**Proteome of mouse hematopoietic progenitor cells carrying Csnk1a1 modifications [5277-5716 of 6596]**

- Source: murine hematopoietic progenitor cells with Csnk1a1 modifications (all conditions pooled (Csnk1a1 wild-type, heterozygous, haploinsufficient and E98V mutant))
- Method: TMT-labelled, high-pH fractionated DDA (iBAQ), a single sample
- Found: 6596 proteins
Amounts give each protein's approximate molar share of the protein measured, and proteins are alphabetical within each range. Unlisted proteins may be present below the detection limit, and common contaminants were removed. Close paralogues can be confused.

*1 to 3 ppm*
- 2700097O09Rik, RIKEN cDNA 2700097O09 gene [Q6PGK3]
- Abraxas1, BRCA1-A complex subunit Abraxas 1 [Q8BPZ8]
- Adam15, Disintegrin and metalloproteinase domain-containing protein 15 [O88839]
- Adnp2, Activity-dependent neuroprotector homeobox protein 2 [Q8CHC8]
- Aebp2, Zinc finger protein AEBP2 [Q9Z248]
- Afap1, Actin filament-associated protein 1 [Q80YS6]
- Agap2, Arf-GAP with GTPase, ANK repeat and PH domain-containing protein 2 [Q3UHD9]
- Agap3, Arf-GAP with GTPase, ANK repeat and PH domain-containing protein 3 [Q8VHH5]
- Agl, Glycogen debranching enzyme [F8VPN4]
- Agpat2, 1-acyl-sn-glycerol-3-phosphate acyltransferase beta [Q8K3K7]
- Airim, AFG2-interacting ribosome maturation factor [Q499E6]
- Aldh1l2, Mitochondrial 10-formyltetrahydrofolate dehydrogenase [Q8K009]
- Alg14, UDP-N-acetylglucosamine transferase subunit ALG14 [Q9D081]
- Als2, Alsin [Q920R0]
- Amot, Angiomotin [Q8VHG2]
- Ankh, Mineralization regulator ANKH [Q9JHZ2]
- Arhgef10l, Rho guanine nucleotide exchange factor 10-like protein [A2AWP8]
- Arl14ep, ARL14 effector protein [Q8BIX3]
- Armc7, Armadillo repeat-containing protein 7 [Q3UJZ3]
- Atad5, ATPase family AAA domain-containing protein 5 [Q4QY64]
- Atf6b, Cyclic AMP-dependent transcription factor ATF-6 beta [O35451]
- Atg16l1, Autophagy-related protein 16-1 [Q8C0J2]
- Atg2a, Autophagy-related protein 2 homolog A [Q6P4T0]
- Atp2c1, Calcium-transporting ATPase type 2C member 1 [Q80XR2]
- Atrip, ATR-interacting protein [Q8BMG1]
- Aven, Cell death regulator Aven [Q9D9K3]
- B4galt4, Beta-1,4-galactosyltransferase 4 [Q9JJ04]
- B4galt7, Beta-1,4-galactosyltransferase 7 [Q8R087]
- Bcas3, BCAS3 microtubule associated cell migration factor [Q8CCN5]
- Bfar, Bifunctional apoptosis regulator [Q8R079]
- Bloc1s4, Biogenesis of lysosome-related organelles complex 1 subunit 4 [Q8VED2]
- Brap, BRCA1-associated protein [Q99MP8]
- Bsdc1, BSD domain-containing protein 1 [Q80Y55]
- C1galt1c1, C1GALT1-specific chaperone 1 [Q9JMG2]
- C2cd5, C2 domain-containing protein 5 [Q7TPS5]
- Cabin1, Calcineurin-binding protein cabin-1 [G3X8Q1]
- Capn7, Calpain-7 [Q9R1S8]
- Cbr3, Carbonyl reductase [NADPH] 3 [Q8K354]
- Cbx2, Chromobox protein homolog 2 [P30658]
- Cc2d1a, Coiled-coil and C2 domain-containing protein 1A [Q8K1A6]
- Ccdc59, Thyroid transcription factor 1-associated protein 26 [Q8R2N0]
- Ccdc71l, Coiled-coil domain containing 71 like [E9Q4T4]
- Ccdc77, Coiled-coil domain-containing protein 77 [Q9CZH8]
- Ccdc88a, Girdin [Q5SNZ0]
- Ccnc, Cyclin-C [Q62447]
- Cdan1, Codanin-1 [Q8CC12]
- Cdca2, Cell division cycle-associated protein 2 [Q14B71]
- Cdk5rap2, CDK5 regulatory subunit-associated protein 2 [Q8K389]
- Cdt1, DNA replication factor Cdt1 [Q8R4E9]
- Cdyl2, Chromodomain Y-like protein 2 [Q9D5D8]
- Cebpe, CCAAT/enhancer-binding protein epsilon [Q6PZD9]
- Cenpl, Centromere protein L [Q3U3S3]
- Cenpn, Centromere protein N [Q9CZW2]
- Cenpu, Centromere protein U [Q8C4M7]
- Cep152, Centrosomal protein of 152 kDa [A2AUM9]
- Cep250, Centrosome-associated protein CEP250 [Q60952]
- Cep57, Centrosomal protein of 57 kDa [Q8CEE0]
- Chd6, Chromodomain-helicase-DNA-binding protein 6 [A3KFM7]
- Chsy1, Chondroitin sulfate synthase 1 [Q6ZQ11]
- Ciz1, CDKN1A interacting zinc finger protein 1 [Q8VEH2]
- Clcn7, H(+)/Cl(-) exchange transporter 7 [O70496]
- Cln5, Bis(monoacylglycero)phosphate synthase CLN5 [Q3UMW8]
- Cmip, C-Maf-inducing protein [Q9D486]
- Cnot4, CCR4-NOT transcription complex subunit 4 [Q8BT14]
- Cnr2, Cannabinoid receptor 2 [P47936]
- Cntrl, Centriolin [A2AL36]
- Crtc2, CREB-regulated transcription coactivator 2 [Q3U182]
- Ctnna1, Catenin alpha-1 [P26231]
- Ctnnd1, Catenin delta-1 [P30999]
- Cyb5r4, Cytochrome b5 reductase 4 [Q3TDX8]
- D17h6s53e, Uncharacterized protein C6orf47 homolog [Q9Z1R4]
- Dcaf5, DDB1- and CUL4-associated factor 5 [Q80T85]
- Ddah2, Putative hydrolase DDAH2 [Q99LD8]
- Ddx11, ATP-dependent DNA helicase DDX11 [Q6AXC6]
- Def8, Differentially expressed in FDCP 8 [Q99J78]
- Dennd4c, DENN domain-containing protein 4C [A6H8H2]
- Dgcr8, Microprocessor complex subunit DGCR8 [Q9EQM6]
- Dnajc1, DnaJ homolog subfamily C member 1 [Q61712]
- Dnmt3b, DNA (cytosine-5)-methyltransferase 3B [O88509]
- Dock5, Dedicator of cytokinesis protein 5 [B2RY04]
- Dph1, 2-(3-amino-3-carboxypropyl)histidine synthase subunit 1 [Q5NCQ5]
- Dpy19l3, Protein C-mannosyl-transferase DPY19L3 [Q71B07]
- Dstyk, Dual serine/threonine and tyrosine protein kinase [Q6XUX1]
- Dthd1, Death domain containing 1 [A0A571BG01]
- Dusp23, Dual specificity protein phosphatase 23 [Q6NT99]
- Dxo, Decapping and exoribonuclease protein [O70348]
- Dym, Dymeclin [Q8CHY3]
- Dync2i2, Cytoplasmic dynein 2 intermediate chain 2 [Q5U4F6]
- Eaf1, ELL-associated factor 1 [Q9D4C5]
- Ednra, Endothelin-1 receptor [Q61614]
- Eef2kmt, Protein-lysine N-methyltransferase EEF2KMT [Q3UZW7]
- Ehbp1l1, EH domain-binding protein 1-like protein 1 [Q99MS7]
- Ell, RNA polymerase II elongation factor ELL [O08856]
- Elp5, Elongator complex protein 5 [Q99L85]
- Ercc1, DNA excision repair protein ERCC-1 [P07903]
- Erich1, Glutamate rich 1 [E9PY43]
- Esco2, N-acetyltransferase ESCO2 [Q8CIB9]
- Eurl, Protein EURL homolog [Q9D7G4]
- F8a1, 40-kDa huntingtin-associated protein [Q00558]
- Fancg, Fanconi anemia group G protein homolog [Q9EQR6]
- Fbxl8, F-box/LRR-repeat protein 8 [Q8CIG9]
- Fbxo11, F-box only protein 11 [Q7TPD1]
- Fbxo38, F-box only protein 38 [Q8BMI0]
- Fbxo45, F-box/SPRY domain-containing protein 1 [Q8K3B1]
- Fchsd2, F-BAR and double SH3 domains protein 2 [Q3USJ8]
- Fdft1, Squalene synthase [P53798]
- Fer, Tyrosine-protein kinase Fer [P70451]
- Ferry3, FERRY endosomal RAB5 effector complex subunit 3 [Q91YN0]
- Flcn, Folliculin [Q8QZS3]
- Flot2, Flotillin-2 [Q60634]
- Fn3krp, Ketosamine-3-kinase [Q8K274]
- Fndc3a, Fibronectin type-III domain-containing protein 3A [Q8BX90]
- Focad, Focadhesin [A2AKG8]
- Foxred2, FAD-dependent oxidoreductase domain-containing protein 2 [Q3USW5]
- Frmd8, FERM domain-containing protein 8 [Q3UFK8]
- Fuca2, Plasma alpha-L-fucosidase [Q99KR8]
- Gale, UDP-glucose 4-epimerase [Q8R059]
- Galnt14, Polypeptide N-acetylgalactosaminyltransferase 14 [Q8BVG5]
- Galnt3, Polypeptide N-acetylgalactosaminyltransferase 3 [P70419]
- Gas7, Growth arrest-specific protein 7 [Q60780]
- Gatad1, GATA zinc finger domain-containing protein 1 [Q920S3]
- Gnptab, N-acetylglucosamine-1-phosphotransferase subunits alpha/beta [Q69ZN6]
- Gpr89, Golgi pH regulator [Q8BS95]
- Gria3, Glutamate receptor 3 [Q9Z2W9]
- Gse1, Genetic suppressor element 1 [Q3U3C9]
- Gstcd, Glutathione S-transferase C-terminal domain-containing protein [Q5RL51]
- Gtf2h1, General transcription factor IIH subunit 1 [Q9DBA9]
- Gtpbp3, 5-taurinomethyluridine-[tRNA] synthase subunit GTPB3, mitochondrial [Q923K4]
- H2-DMb1, Class II histocompatibility antigen, M beta 1 chain [P35737]
- Hdac8, Histone deacetylase 8 [Q8VH37]
- Hectd4, HECT domain E3 ubiquitin protein ligase 4 [E9Q2E4]
- Helz, Probable helicase with zinc finger domain [Q6DFV5]
- Helz2, 3'-5' exoribonuclease HELZ2 [E9QAM5]
- Hjurp, Holliday junction recognition protein [Q6PG16]
- Hltf, Helicase-like transcription factor [Q6PCN7]
- Hmces, Abasic site processing protein HMCES [Q8R1M0]
- Hmgxb4, High mobility group protein 2-like 1 [Q80Y32]
- Hook2, Protein Hook homolog 2 [Q7TMK6]
- Hps6, BLOC-2 complex member HPS6 [Q8BLY7]
- Hspb1, Heat shock protein beta-1 [P14602]
- Htt, Huntingtin [P42859]
- Ibtk, Inhibitor of Bruton tyrosine kinase [Q6ZPR6]
- Ice1, Little elongation complex subunit 1 [E9Q286]
- Idua, Alpha-L-iduronidase [P48441]
- Ifih1, Interferon-induced helicase C domain-containing protein 1 [Q8R5F7]
- Il10rb, Interleukin-10 receptor subunit beta [Q61190]
- Ilrun, Protein ILRUN [Q3TT38]
- Ino80, Chromatin-remodeling ATPase INO80 [Q6ZPV2]
- Ino80e, INO80 complex subunit E [D3Z3H0]
- Inpp5k, Inositol polyphosphate 5-phosphatase K [Q8C5L6]
- Ip6k1, Inositol hexakisphosphate kinase 1 [Q6PD10]
- Ipcef1, Interactor protein for cytohesin exchange factors 1 [Q5DU31]
- Irak1, Interleukin-1 receptor-associated kinase 1 [Q62406]
- Irf2bpl, Probable E3 ubiquitin-protein ligase IRF2BPL [Q8K3X4]
- Itga9, Integrin alpha-9 [B8JK39]
- Itgam, Integrin alpha-M [P05555]
- Itprip, Inositol 1,4,5-trisphosphate receptor-interacting protein [Q3TNL8]
- Jade2, E3 ubiquitin-protein ligase Jade-2 [Q6ZQF7]
- Jade3, Protein Jade-3 [Q6IE82]
- Jmjd1c, Probable JmjC domain-containing histone demethylation protein 2C [Q69ZK6]
- Jmy, Junction-mediating and -regulatory protein [Q9QXM1]
- Junb, Transcription factor JunB [P09450]
- Jund, Transcription factor JunD [P15066]
- Kansl3, KAT8 regulatory NSL complex subunit 3 [A2RSY1]
- Kat14, Cysteine-rich protein 2-binding protein [Q8CID0]
- Kat5, Histone acetyltransferase KAT5 [Q8CHK4]
- Katnb1, Katanin p80 WD40 repeat-containing subunit B1 [Q8BG40]
- Kdm2b, Lysine-specific demethylase 2B [Q6P1G2]
- Kif13a, Kinesin-like protein KIF13A [Q9EQW7]
- Knstrn, Small kinetochore-associated protein [Q9D9Z1]
- Lpgat1, Acyl-CoA:lysophosphatidylglycerol acyltransferase 1 [Q91YX5]
- Lrp10, Low-density lipoprotein receptor-related protein 10 [Q7TQH7]
- Lrrc20, Leucine-rich repeat-containing protein 20 [Q8CI70]
- Lrrc41, Leucine-rich repeat-containing protein 41 [Q8K1C9]
- Lrrc8a, Volume-regulated anion channel subunit LRRC8A [Q80WG5]
- Lrrcc1, Leucine-rich repeat and coiled-coil domain-containing protein 1 [Q69ZB0]
- Lsm11, U7 snRNA-associated Sm-like protein LSm11 [Q8BUV6]
- Ly9, T-lymphocyte surface antigen Ly-9 [Q01965]
- Man2a2, Alpha-mannosidase 2x [Q8BRK9]
- Manea, Glycoprotein endo-alpha-1,2-mannosidase [Q6NXH2]
- Map3k4, Mitogen-activated protein kinase kinase kinase 4 [O08648]
- Mapk7, Mitogen-activated protein kinase 7 [Q9WVS8]
- Mapkap1, Target of rapamycin complex 2 subunit MAPKAP1 [Q8BKH7]
- Mblac2, Acyl-coenzyme A thioesterase MBLAC2 [Q8BL86]
- Med13l, Mediator of RNA polymerase II transcription subunit 13-like [Q6JPI3]
- Med27, Mediator of RNA polymerase II transcription subunit 27 [Q9DB40]
- Melk, Maternal embryonic leucine zipper kinase [Q61846]
- Mex3a, Mex3 RNA binding family member A [G3UYU0]
- Mid1ip1, Mid1-interacting protein 1 [Q9CQ20]
- Mideas, Mitotic deacetylase associated SANT domain protein [E9Q2I4]
- Mief1, Mitochondrial dynamics protein MID51 [Q8BGV8]
- Mindy2, Ubiquitin carboxyl-terminal hydrolase MINDY-2 [Q6PDI6]
- Minpp1, Multiple inositol polyphosphate phosphatase 1 [Q9Z2L6]
- Mitd1, MIT domain-containing protein 1 [Q8VDV8]
- Mlx, Max-like protein X [O08609]
- Mmaa, Methylmalonic aciduria type A homolog, mitochondrial [Q8C7H1]
- Mmp8, Neutrophil collagenase [O70138]
- Mphosph8, M-phase phosphoprotein 8 [Q3TYA6]
- Mrm2, rRNA methyltransferase 2, mitochondrial [Q9CPY0]
- Msh3, DNA mismatch repair protein Msh3 [P13705]
- Msl2, E3 ubiquitin-protein ligase MSL2 [Q69ZF8]
- Mtmr1, Phosphatidylinositol-3-phosphate phosphatase MTMR1 [Q9Z2C4]
- Mtmr12, Myotubularin-related protein 12 [Q80TA6]
- Mtmr2, Phosphatidylinositol-3,5-bisphosphate 3-phosphatase MTMR2 [Q9Z2D1]
- Mtmr3, Phosphatidylinositol-3,5-bisphosphate 3-phosphatase MTMR3 [Q8K296]
- Mtr, Methionine synthase [A6H5Y3]
- Mtrr, Methionine synthase reductase [Q8C1A3]
- Mtss1, Protein MTSS 1 [Q8R1S4]
- Myo16, Unconventional myosin-XVI [Q5DU14]
- N4bp2, NEDD4-binding protein 2-like 2 [F8VQG7]
- Nab2, NGFI-A-binding protein 2 [Q61127]
- Nbas, Neuroblastoma amplified sequence [E9Q411]
- Nbr1, Next to BRCA1 gene 1 protein [P97432]
- Ncoa3, Nuclear receptor coactivator 3 [O09000]
- Nde1, Nuclear distribution protein nudE homolog 1 [Q9CZA6]
- Ndst1, Bifunctional heparan sulfate N-deacetylase/N-sulfotransferase 1 [Q3UHN9]
- Necap1, Adaptin ear-binding coat-associated protein 1 [Q9CR95]
- Nepro, Nucleolus and neural progenitor protein [Q8R2U2]
- Nf2, Merlin [P46662]
- Nfatc1, Nuclear factor of activated T-cells, cytoplasmic 1 [O88942]
- Nfatc3, Nuclear factor of activated T-cells, cytoplasmic 3 [P97305]
- Nme6, Nucleoside diphosphate kinase 6 [O88425]
- Nme7, Nucleoside diphosphate kinase homolog 7 [Q9QXL8]
- Nmnat1, Nicotinamide/nicotinic acid mononucleotide adenylyltransferase 1 [Q9EPA7]
- Npc1, NPC intracellular cholesterol transporter 1 [O35604]
- Npepl1, Probable aminopeptidase NPEPL1 [Q6NSR8]
- Nrde2, Nuclear exosome regulator NRDE2 [Q80XC6]
- Nrp1, Neuropilin-1 [P97333]
- Nrros, Transforming growth factor beta activator LRRC33 [Q8BMT4]
- Nsd1, Histone-lysine N-methyltransferase, H3 lysine-36 specific [O88491]
- Ntan1, Protein N-terminal asparagine amidohydrolase [Q64311]
- Nudt7, Peroxisomal coenzyme A diphosphatase NUDT7 [Q99P30]
- Ociad2, OCIA domain-containing protein 2 [Q9D8W7]
- Ocrl, Inositol polyphosphate 5-phosphatase OCRL [Q6NVF0]
- Osbpl7, Oxysterol-binding protein [A2A716]
- Otud5, OTU domain-containing protein 5 [Q3U2S4]
- P3h1, Prolyl 3-hydroxylase 1 [Q3V1T4]
- Pakap, PALM2-AKAP2 fusion protein [O54931]
- Parp10, Protein mono-ADP-ribosyltransferase PARP10 [Q8CIE4]
- Paxip1, PAX-interacting protein 1 [Q6NZQ4]
- Pbx2, Pre-B-cell leukemia transcription factor 2 [O35984]
- Pcf11, Pre-mRNA cleavage complex 2 protein Pcf11 [G3X9Z4]
- Pcif1, mRNA (2'-O-methyladenosine-N(6)-)-methyltransferase [P59114]
- Pdcd7, Programmed cell death protein 7 [Q9WTY1]
- Pde4a, 3',5'-cyclic-AMP phosphodiesterase 4A [O89084]
- Pdlim7, PDZ and LIM domain protein 7 [Q3TJD7]
- Pdss2, All trans-polyprenyl-diphosphate synthase PDSS2 [Q33DR3]
- Pecam1, Platelet endothelial cell adhesion molecule [Q08481]
- Pex7, Peroxisomal targeting signal 2 receptor [P97865]
- Phactr4, Phosphatase and actin regulator 4 [Q501J7]
- Phf23, PHD finger protein 23 [Q8BSN5]
- Phldb1, Pleckstrin homology-like domain family B member 1 [Q6PDH0]
- Pibf1, Progesterone immunomodulatory binding factor 1 [E9Q6K3]
- Piezo1, Piezo-type mechanosensitive ion channel component 1 [E2JF22]
- Pign, GPI ethanolamine phosphate transferase 1 [Q9R1S3]
- Pik3ca, Phosphatidylinositol 4,5-bisphosphate 3-kinase catalytic subunit alpha isoform [P42337]
- Pik3ip1, Phosphoinositide-3-kinase-interacting protein 1 [Q7TMJ8]
- Pip5k1c, Phosphatidylinositol 4-phosphate 5-kinase type-1 gamma [O70161]
- Pms2, Mismatch repair endonuclease PMS2 [P54279]
- Poglut3, Protein O-glucosyltransferase 3 [G5E897]
- Pptc7, Protein phosphatase PTC7 homolog [Q6NVE9]
- Prdm2, PR domain zinc finger protein 2 [A2A7B5]
- Prkci/Prkcz, Protein kinase C iota type [Q62074]
- Prkd3/Prkd1, Serine/threonine-protein kinase D3 [Q8K1Y2]
- Prr12, Proline-rich protein 12 [E9PYL2]
- Ptcd1, Pentatricopeptide repeat-containing protein 1, mitochondrial [Q8C2E4]
- Ptdss1, Phosphatidylserine synthase 1 [Q99LH2]
- Pter, N-acetyltaurine hydrolase [Q60866]
- Q3TTL0, Uncharacterized protein C3orf38 homolog
- Q6PIU9, Uncharacterized protein FLJ45252 homolog
- Q91WD4, UPF0415 protein C7orf25 homolog
- R3hdm1, R3H domain containing 1 [E9Q9Q2]
- R3hdm2, R3H domain-containing protein 2 [Q80TM6]
- Rabgef1, Rab5 GDP/GTP exchange factor [Q9JM13]
- Rag2, V(D)J recombination-activating protein 2 [P21784]
- Rapgef6, Rap guanine nucleotide exchange factor (GEF) 6 [Q5NCJ1]
- Rasa2, Ras GTPase-activating protein 2 [P58069]
- Rassf1, Ras association domain-containing protein 1 [Q99MK9]
- Rb1, Retinoblastoma-associated protein [P13405]
- Rb1cc1, RB1-inducible coiled-coil protein 1 [Q9ESK9]
- Relch, RAB11-binding protein RELCH [Q148V7]
- Rere, Arginine-glutamic acid dipeptide repeats protein [Q80TZ9]
- Rftn1, Raftlin [Q6A0D4]
- Rictor, Rapamycin-insensitive companion of mTOR [Q6QI06]
- Ripk2, Receptor-interacting serine/threonine-protein kinase 2 [P58801]
- Rnf123, E3 ubiquitin-protein ligase RNF123 [Q5XPI3]
- Rnf14, E3 ubiquitin-protein ligase RNF14 [Q9JI90]
- Rnf220, E3 ubiquitin-protein ligase Rnf220 [Q6PDX6]
- Rnf25, E3 ubiquitin-protein ligase RNF25 [Q9QZR0]
- Rnf31, E3 ubiquitin-protein ligase RNF31 [Q924T7]
- Rnpc3, RNA-binding region-containing protein 3 [Q3UZ01]
- Rpap1, RNA polymerase II-associated protein 1 [Q80TE0]
- Rpap2, Putative RNA polymerase II subunit B1 CTD phosphatase Rpap2 [Q8VC34]
- Rsl1, Regulator of sex limited protein 1 [Q7M6Y1]
- Rtn4ip1, NAD(P)H oxidoreductase RTN4IP1, mitochondrial [Q924D0]
- Rttn, Rotatin [Q8R4Y8]
- Rufy3, Protein RUFY3 [Q9D394]
- Sass6, Spindle assembly abnormal protein 6 homolog [Q80UK7]
- Satb1, DNA-binding protein SATB1 [Q60611]
- Sbno2, Protein strawberry notch homolog 2 [Q7TNB8]
- Scaf1, Splicing factor, arginine/serine-rich 19 [Q5U4C3]
- Scyl2, SCY1-like protein 2 [Q8CFE4]
- Sec22a, Vesicle-trafficking protein SEC22a [Q8BH47]
- Sec24a, Protein transport protein Sec24A [Q3U2P1]
- Septin1, Septin-1 [P42209]
- Sergef, Secretion-regulating guanine nucleotide exchange factor [Q80YD6]
- Setdb1, Histone-lysine N-methyltransferase SETDB1 [O88974]
- Sgf29, SAGA-associated factor 29 [Q9DA08]
- Sgpp1, Sphingosine-1-phosphate phosphatase 1 [Q9JI99]
- Sh2b1, SH2B adapter protein 1 [Q91ZM2]
- Shfl, Shiftless antiviral inhibitor of ribosomal frameshifting protein homolog [Q8CAK3]
- Sin3b, Paired amphipathic helix protein Sin3b [Q62141]
- Sirt6, NAD-dependent protein deacylase sirtuin-6 [P59941]
- Sla, Src-like-adapter [Q60898]
- Slc12a9, Solute carrier family 12 member 9 [Q99MR3]
- Slc25a30/Slc25a14, Kidney mitochondrial carrier protein 1 [Q9CR58]
- Slc35a2, UDP-galactose translocator [Q9R0M8]
- Slc38a7, Sodium-coupled neutral amino acid transporter 7 [Q8BWH0]
- Slc39a1, Zinc transporter ZIP1 [Q9QZ03]
- Slc39a10, Zinc transporter ZIP10 [Q6P5F6]
- Slc44a1, Choline transporter-like protein 1 [Q6X893]
- Slfn9, Schlafen family member 9 [B1ARD6]
- Smad5/Smad1, Mothers against decapentaplegic homolog 5 [P97454]
- Snupn, Snurportin-1 [Q80W37]
- Snx10, Sorting nexin-10 [Q9CWT3]
- Sos1, Son of sevenless homolog 1 [Q62245]
- Specc1, Cytospin-B [Q5SXY1]
- Spen, Msx2-interacting protein [Q62504]
- Sphkap, A-kinase anchor protein SPHKAP [Q6NSW3]
- Spns1, Protein spinster homolog 1 [Q8R0G7]
- Sppl2b, Signal peptide peptidase-like 2B [Q3TD49]
- Sqle, Squalene monooxygenase [P52019]
- Srebf2, Sterol regulatory element-binding protein 2 [Q3U1N2]
- Stk11, Serine/threonine-protein kinase STK11 [Q9WTK7]
- Stk11ip, Serine/threonine-protein kinase 11-interacting protein [Q3TAA7]
- Stx2, Syntaxin-2 [Q00262]
- Stx3, Syntaxin-3 [Q64704]
- Supt3, SPT3, SAGA and STAGA complex component [Q8BVY4]
- Surf2, Surfeit locus protein 2 [P09926]
- Suv39h1, Histone-lysine N-methyltransferase SUV39H1 [O54864]
- Syce2, Synaptonemal complex central element protein 2 [Q505B8]
- Synj1, Synaptojanin-1 [Q8CHC4]
- Synj2, Synaptojanin-2 [Q9D2G5]
- Synrg, Synergin gamma [Q5SV85]
- Taf1, Transcription initiation factor TFIID subunit 1 [Q80UV9]
- Taf11, Transcription initiation factor TFIID subunit 11 [Q99JX1]
- Taf4, TATA-box binding protein associated factor 4 [E9QAP7]
- Taf5, Transcription initiation factor TFIID subunit 5 [Q8C092]
- Taf7, Transcription initiation factor TFIID subunit 7 [Q9R1C0]
- Taf8, Transcription initiation factor TFIID subunit 8 [Q9EQH4]
- Tapbpl, Tapasin-related protein [Q8VD31]
- Tbc1d10a, TBC1 domain family member 10A [P58802]
- Tbc1d10c, Carabin [Q8C9V1]
- Tbc1d25, TBC1 domain family member 25 [A1A5B6]
- Tbck, TBC domain-containing protein kinase-like protein [Q8BM85]
- Tec, Tyrosine-protein kinase Tec [P24604]
- Tfeb, Transcription factor EB [Q9R210]
- Thap12, 52 kDa repressor of the inhibitor of the protein kinase [Q9CUX1]
- Tiam1, Rho guanine nucleotide exchange factor TIAM1 [Q60610]
- Tjap1, Tight junction-associated protein 1 [Q9DCD5]
- Tle4, Transducin-like enhancer protein 4 [Q62441]
- Tmem104, Transmembrane protein 104 [Q3TB48]
- Tmem120a, Transmembrane protein 120A [Q8C1E7]
- Tmem126b, Complex I assembly factor TMEM126B, mitochondrial [Q9D1R1]
- Tmem156, Transmembrane protein 156 [A0A1D5RLR8]
- Tmem168, Transmembrane protein 168 [Q91VX9]
- Tmem177, Transmembrane protein 177 [Q8BPE4]
- Tmem63a, Mechanosensitive cation channel TMEM63A [Q91YT8]
- Tmem70, Transmembrane protein 70, mitochondrial [Q921N7]
- Tmf1, TATA element modulatory factor [B9EKI3]
- Tmtc3, Protein O-mannosyl-transferase TMTC3 [Q8BRH0]
- Tnip1, TNFAIP3-interacting protein 1 [Q9WUU8]
- Tonsl, Tonsoku-like protein [Q6NZL6]
- Top3a, DNA topoisomerase 3-alpha [O70157]
- Tor1aip2, Torsin-1A-interacting protein 2 [Q8BYU6]
- Tp53, Cellular tumor antigen p53 [P02340]
- Tprn, Taperin [A2AI08]
- Traf2, TNF receptor-associated factor 2 [P39429]
- Traf7, E3 ubiquitin-protein ligase TRAF7 [Q922B6]
- Trafd1, TRAF-type zinc finger domain-containing protein 1 [Q3UDK1]
- Trim21, E3 ubiquitin-protein ligase TRIM21 [Q62191]
- Trim35, E3 ubiquitin-protein ligase TRIM35 [Q8C006]
- Trim41, E3 ubiquitin-protein ligase TRIM41 [Q5NCC3]
- Trmt10a, tRNA methyltransferase 10 homolog A [Q8C1Z8]
- Trmt11, tRNA (guanine(10)-N(2))-methyltransferase TRMT11 [Q9CWH5]
- Trpm3, Transient receptor potential cation channel subfamily M member 3 [J9S314]
- Trps1, Zinc finger transcription factor Trps1 [Q925H1]
- Tsen2, tRNA-splicing endonuclease subunit Sen2 [Q6P7W5]
- Ttc17, Tetratricopeptide repeat protein 17 [E9PVB5]
- Ttc3, E3 ubiquitin-protein ligase TTC3 [O88196]
- Ttc39c, Tetratricopeptide repeat protein 39C [Q8VE09]
- Ttf1, Transcription termination factor 1 [Q62187]
- Tti1, TELO2-interacting protein 1 homolog [Q91V83]
- Tti2, TELO2-interacting protein 2 [Q8BGV4]
- Ttk, Dual specificity protein kinase TTK [P35761]
- Tubgcp4, Gamma-tubulin complex component 4 [Q9D4F8]
- Tusc1, Tumor suppressor candidate gene 1 protein homolog [Q673H1]
- Txlnb, Beta-taxilin [Q8VBT1]
- Ubac2, Ubiquitin-associated domain-containing protein 2 [Q8R1K1]
- Ubr1, E3 ubiquitin-protein ligase UBR1 [O70481]
- Uimc1, BRCA1-A complex subunit RAP80 [Q5U5Q9]
- Usp16, Ubiquitin carboxyl-terminal hydrolase 16 [Q99LG0]
- Usp28, Ubiquitin carboxyl-terminal hydrolase 28 [Q5I043]
- Usp34, Ubiquitin carboxyl-terminal hydrolase 34 [Q6ZQ93]
- Usp36, Ubiquitin carboxyl-terminal hydrolase 36 [B1AQJ2]
- Vps37a, Vacuolar protein sorting-associated protein 37A [Q8CHS8]
- Vps37b, Vacuolar protein sorting-associated protein 37B [Q8R0J7]
- Wdr24, GATOR2 complex protein WDR24 [Q8CFJ9]
- Wdr41, WD repeat-containing protein 41 [Q3UDP0]
- Wdr81, WD repeat-containing protein 81 [Q5ND34]
- Wdr90, WD repeat-containing protein 90 [Q6ZPG2]
- Whr1, Winged helix repair factor 1 [Q9JHN8]
- Wrap53, Telomerase Cajal body protein 1 [Q8VC51]
- Wwp2, NEDD4-like E3 ubiquitin-protein ligase WWP2 [Q9DBH0]
- Xpo6, Exportin-6 [Q924Z6]
- Xrcc6, X-ray repair cross-complementing protein 6 [P23475]
- Ythdc2, 3'-5' RNA helicase YTHDC2 [B2RR83]
- Zbtb11, Zinc finger and BTB domain-containing protein 11 [G5E8B9]
- Zbtb7a, Zinc finger and BTB domain-containing protein 7A [O88939]
- Zbtb9, Zinc finger and BTB domain-containing protein 9 [Q8CDC7]
- Zc3hav1l, Zinc finger CCCH-type antiviral protein 1-like [Q8BFR1]
- Zcchc4, rRNA N(6)-adenosine-methyltransferase ZCCHC4 [Q8BKW4]
- Zcchc7, Zinc finger CCHC domain-containing protein 7 [B1AX39]
- Zfp212, Zinc finger protein 212 [G3X8R7]
- Zfp825, Zinc finger protein 825 [A0A1Y7VK00]
- Zfp958, Zinc finger protein 958 [Q99LG7]
- Zfyve1, Zinc finger FYVE domain-containing protein 1 [Q810J8]
- Zhx1, Zinc fingers and homeoboxes protein 1 [P70121]
- Zhx2, Zinc fingers and homeoboxes protein 2 [Q8C0C0]
- Znf131, Zinc finger protein 131 [Q8K3J5]
- Znf143, Zinc finger protein 143 [O70230]
- Znf451, E3 SUMO-protein ligase ZNF451 [Q8C0P7]
- Znf48, Zinc finger protein 48 [Q3US17]
- Znf511, Zinc finger protein 511 [Q6P0X2]
- Znf592, Zinc finger protein 592 [Q8BHZ4]
- Znf668, Zinc finger protein 668 [Q8K2R5]
- Znf865, Zinc finger protein 865 [Q3U3I9]
- Znhit2, Zinc finger HIT domain-containing protein 2 [Q9QY66]
- Znrf2, E3 ubiquitin-protein ligase ZNRF2 [Q71FD5]
- Zyg11b, Protein zyg-11 homolog B [Q3UFS0]